Title: Danio rerio LOC570405 Histone H3-like

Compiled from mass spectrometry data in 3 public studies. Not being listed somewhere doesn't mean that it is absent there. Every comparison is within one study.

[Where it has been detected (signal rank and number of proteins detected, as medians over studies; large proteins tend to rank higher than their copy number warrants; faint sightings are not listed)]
- sperm; rank 3 of 4700 (1 study)
- telencephalon; rank 26 of 700 (1 study)
- medulla oblongata; rank 24 of 580 (1 study)
- tectum and habenula; rank 140 of 720 (1 study)

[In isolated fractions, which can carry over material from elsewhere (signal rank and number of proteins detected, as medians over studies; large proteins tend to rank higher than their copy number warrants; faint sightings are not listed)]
- lens, cortex; rank 83 of 1600 (1 study)
- lens, nucleus; rank 97 of 1500 (1 study)